LEM domain-containing protein 2 (LEMD2), Homo sapiens (entries 1 to 225 of 901)

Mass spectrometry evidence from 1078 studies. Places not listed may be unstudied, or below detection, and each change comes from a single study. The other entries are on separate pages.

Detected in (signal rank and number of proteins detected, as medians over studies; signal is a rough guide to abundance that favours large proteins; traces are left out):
* intestine [no. 370 of 2600 (1 study)]
* skin tumor [no. 630 of 6500 (1 study)]
* hESC-derived organoids [no. 720 of 7200 (1 study)]
* EBC-1 cells [no. 610 of 5000 (2 studies, 360 to 870)]
* spleen [no. 550 of 3200 (1 study)]
* neuroepithelial stem cells [no. 570 of 3200 (1 study)]
* Hs 578T cells [no. 760 of 5800 (1 study)]
* thoracic aorta [no. 890 of 6800 (1 study)]
* Calu-3 cells [no. 930 of 7400 (2 studies, 560 to 1300)]
* synovial membrane [no. 900 of 7000 (1 study)]
* proximal tubular epithelial cells [no. 870 of 6400 (1 study)]
* differentiated neurons [no. 630 of 3200 (1 study)]
* bile duct [no. 760 of 4600 (1 study)]
* BT-20 cells [no. 1000 of 8100 (1 study)]
* mitral valve [no. 620 of 3000 (1 study)]
* cultured adipocytes [no. 890 of 6000 (1 study)]
* astrocytes (Homo sapiens with Human immunodeficiency virus 1 with Severe acute respiratory syndrome coronavirus 2) [no. 860 of 5600 (1 study)]
* NCI-H660 cells [no. 1100 of 9500 (1 study)]
* astrocytes (Homo sapiens with Severe acute respiratory syndrome coronavirus 2) [no. 880 of 5600 (1 study)]
* glomeruli [no. 750 of 3800 (2 studies, 400 to 1100)]
* OMM2.3 cells [no. 700 of 3300 (1 study)]
* pancreatic tumor epithelium [no. 700 of 3200 (1 study)]
* articular chondrocytes [no. 1100 of 7200 (1 study)]
* placental villi [no. 720 of 3200 (1 study)]
* RMG-1 cells [no. 650 of 2500 (1 study)]
* ovary [no. 780 of 3600 (2 studies, 610 to 940)]
* iPSC-derived endothelial cells [no. 1100 of 6700 (1 study)]
* MDA-MB-435 cells [no. 590 of 2000 (1 study)]
* valve interstitial cells [no. 1200 of 7600 (1 study)]
* iPSC-derived cardioids [no. 920 of 4600 (1 study)]
* medulloblastoma tumor [no. 1200 of 8300 (1 study)]
* adrenal gland [no. 1100 of 6300 (3 studies, 980 to 2300)]
* melanoma tumor [no. 740 of 2700 (1 study)]
* oral squamous cell carcinoma [no. 960 of 4600 (1 study)]
* MD55A3 cells [no. 1300 of 7700 (1 study)]
* placental villi (Homo sapiens with Zika virus) [no. 840 of 3200 (1 study)]
* N/TERT-1 keratinocytes [no. 1200 of 6900 (1 study)]
* bone marrow mesenchymal stromal cells [no. 1000 of 4800 (2 studies, 1000 to 1100)]
* stem cell-derived cardiomyocyte aggregates [no. 950 of 4000 (1 study)]
* glomerulus [no. 650 of 1800 (4 studies, 470 to 1800)]
* dermis [no. 760 of 2500 (2 studies, 760 to 770)]
* hepatic stellate cells [no. 1200 of 6400 (1 study)]
* SaOS-2 cells [no. 1300 of 7000 (1 study)]
* DAOY cells [no. 1200 of 5900 (2 studies, 1000 to 1400)]
* lung adenocarcinoma cells [no. 1300 of 7100 (2 studies, 1100 to 1500)]
* NBL-S cells [no. 980 of 3900 (1 study)]
* colon organoids [no. 1400 of 7500 (1 study)]
* pericytes (Homo sapiens with Severe acute respiratory syndrome coronavirus 2) [no. 1300 of 6500 (1 study)]
* prostate cancer organoids [no. 1300 of 7100 (1 study)]
* skin dermal-epidermal junction [no. 480 of 920 (1 study)]
* CD8+ CAR-T cells [no. 1300 of 6400 (1 study)]
* midbrain organoids [no. 1300 of 6300 (1 study)]
* Flp-In T-REx 293 cells [no. 1500 of 8300 (1 study)]
* thyroid gland [no. 1000 of 4000 (3 studies, 960 to 1900)]
* SK-MEL-28 cells [no. 1400 of 7000 (2 studies, 660 to 2100)]
* pericytes (Homo sapiens with Human immunodeficiency virus 1 with Severe acute respiratory syndrome coronavirus 2) [no. 1300 of 6500 (1 study)]
* SU.86.86 cells [no. 1500 of 7900 (1 study)]
* VCaP cells [no. 1300 of 6300 (2 studies, 1200 to 1500)]
* cancer-associated fibroblasts [no. 1400 of 6700 (2 studies, 1000 to 1800)]
* glioma stem cells [no. 1400 of 7000 (3 studies, 1400 to 2100)]
* epidermal keratinocytes [no. 1000 of 3400 (2 studies, 920 to 1100)]
* adipose tissue mast cells [no. 940 of 3000 (1 study)]
* H4 cells [no. 1200 of 5100 (1 study)]
* NCI-H929 cells [no. 1600 of 8500 (1 study)]
* TT cells [no. 1600 of 8100 (1 study)]
* astrocytes [no. 1200 of 4800 (2 studies, 960 to 1500)]
* HFF-1 cells (Homo sapiens with Human betaherpesvirus 5) [no. 1200 of 5100 (1 study)]
* subplate [no. 510 of 830 (1 study)]
* induced hepatocytes [no. 1400 of 5900 (1 study)]
* iPSC-derived astrocytes [no. 1500 of 6800 (4 studies, 590 to 1700)]
* colon goblet cells [no. 1500 of 6800 (1 study)]
* craniopharyngioma [no. 1100 of 3600 (1 study)]
* gastric cancer cell lines [no. 1600 of 7500 (1 study)]
* CD4+ CAR-T cells [no. 1300 of 5100 (1 study)]
* kidney tubular epithelial cells [no. 1700 of 9200 (1 study)]
* temporal artery [no. 1200 of 4200 (1 study)]
* T-ALL cells [no. 1300 of 4800 (2 studies, 240 to 2300)]
* U-87 MG cells [no. 1600 of 7400 (3 studies, 240 to 1700)]
* striatum [no. 530 of 840 (1 study)]
* NCI-H292 cells [no. 1400 of 6000 (1 study)]
* ABC-1 cells [no. 1100 of 3300 (1 study)]
* OECM-1 cells [no. 1500 of 6700 (1 study)]
* endometrial organoids [no. 610 of 1100 (1 study)]
* melanoma [no. 1600 of 7300 (3 studies, 1400 to 5000)]
* retinal pigment epithelium [no. 1600 of 7100 (1 study)]
* Hep3B2.1-7 cells [no. 1500 of 6600 (1 study)]
* lentoid bodies [no. 1800 of 8700 (1 study)]
* synovial fibroblasts [no. 1200 of 4100 (2 studies, 1000 to 1400)]
* prostate tumor orthograft (Homo sapiens with Mus musculus) [no. 1000 of 3000 (1 study)]
* meninges [no. 1100 of 3100 (1 study)]
* HMC3 cells [no. 1700 of 8100 (2 studies, 830 to 2600)]
* epithelium overlying fibroblastic foci [no. 970 of 2500 (1 study)]
* SNU-387 cells [no. 1500 of 6300 (2 studies, 1500 to 1600)]
* KYSE-270 cells [no. 1800 of 8300 (1 study)]
* pancreatic tumor stroma [no. 850 of 1900 (1 study)]
* breast lobules [no. 580 of 900 (1 study)]
* stem cell-derived islets [no. 1300 of 4700 (1 study)]
* transplanted colon organoids [no. 1300 of 4700 (1 study)]
* Ramos cells [no. 1600 of 6600 (3 studies, 1300 to 3400)]
* myospheres [no. 970 of 2500 (1 study)]
* ovarian carcinoma [no. 1300 of 4400 (1 study)]
* AGS cells [no. 1400 of 5300 (3 studies, 1100 to 2500)]
* occipital artery [no. 1300 of 4200 (1 study)]
* medulloblastoma [no. 1700 of 7700 (2 studies, 1200 to 2200)]
* gastric tumor tissue [no. 760 of 1500 (1 study)]
* GAMG cells [no. 1600 of 7000 (2 studies, 1300 to 2000)]
* skin mast cells [no. 1100 of 2900 (1 study)]
* H441 cells [no. 1700 of 7600 (3 studies, 1500 to 2200)]
* interventricular septum [no. 1500 of 5400 (1 study)]
* SNU-423 cells [no. 1600 of 6600 (1 study)]
* iris [no. 1000 of 2800 (1 study)]
* epidermis [no. 950 of 2300 (3 studies, 770 to 1100)]
* iPSC-derived midbrain dopaminergic neurons [no. 1600 of 6800 (2 studies, 1600 to 1700)]
* skin-derived mast cells [no. 1300 of 4100 (1 study)]
* placenta barrier model [no. 1700 of 7000 (1 study)]
* testis [no. 1500 of 5700 (1 study)]
* ARPE-19 cells [no. 1600 of 6600 (2 studies, 1400 to 1900)]
* colon submucosa/wall [no. 1100 of 3000 (1 study)]
* Panc-1 cells [no. 1600 of 6600 (5 studies, 1200 to 2800)]
* intrahepatic cholangiocarcinoma cell lines [no. 1000 of 2700 (1 study)]
* placenta [no. 1000 of 2500 (1 study)]
* pancreatic tumor [no. 1400 of 5100 (4 studies, 1200 to 1600)]
* ovarian tumor [no. 1700 of 7300 (3 studies, 1300 to 2200)]
* iPSC-derived neural cells [no. 1800 of 8300 (1 study)]
* iPSC-derived myoblasts [no. 1500 of 5700 (1 study)]
* tonsil [no. 1400 of 5000 (1 study)]
* olfactory mucosa [no. 1200 of 3300 (1 study)]
* D283 Med cells [no. 2000 of 9600 (1 study)]
* WM-266-4 cells [no. 1000 of 2500 (1 study)]
* liver endothelial cells [no. 1900 of 8400 (1 study)]
* pericytes [no. 1700 of 6500 (1 study)]
* brain organoids (Homo sapiens with Oropouche virus) [no. 1500 of 5200 (1 study)]
* glioblastoma stem cells [no. 1100 of 2900 (2 studies, 860 to 1400)]
* SCC-25 cells [no. 1200 of 3300 (1 study)]
* blood outgrowth endothelial cells [no. 1900 of 8300 (1 study)]
* glioblastoma primary cells [no. 1200 of 3200 (1 study)]
* breast tumor [no. 1300 of 4100 (7 studies, 930 to 1500)]
* MFM223 and MDA-MB-231 cells [no. 1800 of 6900 (1 study)]
* cardiac endothelial cells [no. 1900 of 8400 (1 study)]
* CD4+CCR6+ T cells [no. 1500 of 5000 (1 study)]
* HSMM-C3 cells [no. 1400 of 4100 (1 study)]
* RERF-LC-KJ cells [no. 1200 of 3300 (1 study)]
* urothelial tumor cells [no. 1300 of 3700 (1 study)]
* Calu-3 cells (Homo sapiens with Severe acute respiratory syndrome coronavirus 2) [no. 1800 of 7400 (4 studies, 780 to 2800)]
* cultured cancer cells [no. 1900 of 8300 (1 study)]
* UPMM2 cells [no. 1200 of 3000 (1 study)]
* OV231 cells [no. 1800 of 7200 (1 study)]
* embryoid bodies [no. 1800 of 7200 (1 study)]
* mesangial cells [no. 1800 of 6800 (1 study)]
* SK-N-SH cells (Homo sapiens with Severe acute respiratory syndrome coronavirus 2) [no. 1500 of 4600 (1 study)]
* KURAMOCHI cells [no. 1500 of 5100 (1 study)]
* NCI-H23 cells [no. 1700 of 6100 (2 studies, 1300 to 2100)]
* osteoblasts [no. 1800 of 7100 (1 study)]
* kidney tubules [no. 1500 of 5000 (1 study)]
* U251 cells [no. 1800 of 6600 (2 studies, 1500 to 2000)]
* GP2d cells [no. 1700 of 6200 (1 study)]
* myoblasts (Homo sapiens with Zika virus) [no. 1200 of 3300 (1 study)]
* dermal fibroblasts [no. 1600 of 5700 (9 studies, middle half 1500 to 2500)]
* aortic endothelial cells [no. 2000 of 8600 (1 study)]
* lung endothelial cells [no. 2000 of 8500 (1 study)]
* Merkel cell carcinoma xenograft tumor (Homo sapiens with Mus musculus) [no. 2200 of 11000 (1 study)]
* carotid atherosclerotic plaque [no. 1200 of 3000 (2 studies, 1100 to 1300)]
* liver sinusoidal endothelial cells [no. 1800 of 6800 (1 study)]
* Burkitt lymphoma tumor [no. 1500 of 4900 (1 study)]
* pancreatic stroma [no. 980 of 2000 (1 study)]
* metastatic pancreatic ductal adenocarcinoma tumor [no. 1800 of 7000 (1 study)]
* HK-2 cells (Homo sapiens with Severe acute respiratory syndrome coronavirus 2) [no. 1400 of 4300 (1 study)]
* kidney endothelial cells [no. 2000 of 8500 (1 study)]
* endothelial colony forming cells [no. 2000 of 8300 (1 study)]
* MDA-MB-468 cells [no. 1700 of 6200 (4 studies, 1500 to 3200)]
* gastric tumor stroma [no. 870 of 1500 (1 study)]
* T47D cells [no. 1700 of 5600 (5 studies, 1400 to 3600)]
* jejunal mucosa [no. 1800 of 6400 (1 study)]
* pancreatic neuroendocrine neoplasm [no. 1900 of 7000 (1 study)]
* CHP-212 cells [no. 980 of 1900 (1 study)]
* breast [no. 1100 of 2600 (5 studies, 580 to 1500)]
* BT-549 cells [no. 1900 of 7000 (3 studies, 1700 to 3400)]
* H460 cells [no. 1600 of 4800 (2 studies, 720 to 2400)]
* ReN-derived astrocytes [no. 1100 of 2300 (1 study)]
* UPMM3 cells [no. 1300 of 3200 (1 study)]
* HFFF-TERT fibroblasts (Homo sapiens with human cytomegalovirus) [no. 1700 of 5800 (1 study)]
* PSN1 cells [no. 2100 of 8900 (1 study)]
* MRC-5 cells (Homo sapiens with Simian adenovirus Y25 with Severe acute respiratory syndrome coronavirus 2) [no. 1800 of 5900 (1 study)]
* THP-1 macrophages [no. 1600 of 4800 (8 studies, middle half 1400 to 2100)]
* HL-60 cells [no. 1700 of 5500 (4 studies, 1500 to 2100)]
* pancreas [no. 1400 of 3600 (6 studies, 580 to 2600)]
* myoblasts [no. 1300 of 3400 (1 study)]
* brain endothelial cells [no. 2100 of 8500 (1 study)]
* H1944 cells [no. 1200 of 2700 (1 study)]
* AC16 cells (Homo sapiens with Severe acute respiratory syndrome coronavirus 2) [no. 1500 of 4400 (1 study)]
* heart [no. 1500 of 4200 (3 studies, 1200 to 1500)]
* SK-HEP-1 cells [no. 1400 of 3600 (1 study)]
* RH36 cells [no. 1500 of 4300 (1 study)]
* Caco-2 cells [no. 1700 of 5200 (5 studies, 1400 to 4100)]
* lung [no. 1500 of 4000 (8 studies, middle half 1300 to 1600)]
* metastatic tumor [no. 1100 of 2100 (1 study)]
* SCC13 cells [no. 1500 of 4400 (1 study)]
* CD4+ T cells [no. 2000 of 7700 (2 studies, 1200 to 2900)]
* 293T cells [no. 2000 of 7600 (1 study)]
* HUVEC [no. 1900 of 6300 (6 studies, 1200 to 2700)]
* iPSC-derived retinal pigment epithelium [no. 2000 of 7600 (1 study)]
* pancreatic cancer cells [no. 1900 of 6300 (3 studies, 1600 to 3200)]
* diffuse intrinsic pontine glioma cells [no. 1200 of 2600 (1 study)]
* mesenchymal stem cells [no. 1600 of 4800 (4 studies, 1200 to 3400)]
* liver spheroids [no. 1800 of 5900 (1 study)]
* organotypic epidermis [no. 1900 of 6700 (1 study)]
* pleura [no. 1800 of 5500 (1 study)]
* TIG-3 cells [no. 1900 of 6700 (1 study)]
* CHME3 cells [no. 1500 of 3800 (1 study)]
* IMR-32 cells [no. 1300 of 3200 (1 study)]
* A673 cells [no. 1800 of 5900 (2 studies, 1600 to 2100)]
* OVCAR-3 cells [no. 2200 of 8700 (2 studies, 1900 to 2600)]
* COR-L24 cells [no. 2200 of 8500 (1 study)]
* 293T cells (Homo sapiens with Severe acute respiratory syndrome coronavirus 2) [no. 2100 of 7600 (1 study)]
* HEL cells [no. 1800 of 5500 (1 study)]
* CuFi-5 cells [no. 1500 of 3700 (1 study)]
* MDA-MB-231 cells [no. 1600 of 4700 (30 studies, middle half 1300 to 2100)]
* WaGa cells (Homo sapiens with Merkel cell polyomavirus) [no. 1600 of 4200 (1 study)]
* cartilage chondrocytes [no. 1300 of 3100 (1 study)]
* BT40 cells [no. 1600 of 4600 (1 study)]
* 3D bone model [no. 1400 of 3300 (1 study)]
* regulatory T cells [no. 1300 of 3100 (1 study)]
* MCF10A cells [no. 2000 of 6800 (6 studies, 1600 to 3000)]
* cerebral cortex [no. 1500 of 3800 (2 studies, 630 to 2400)]
* cardiac fibroblasts [no. 1400 of 3200 (2 studies, 1300 to 1500)]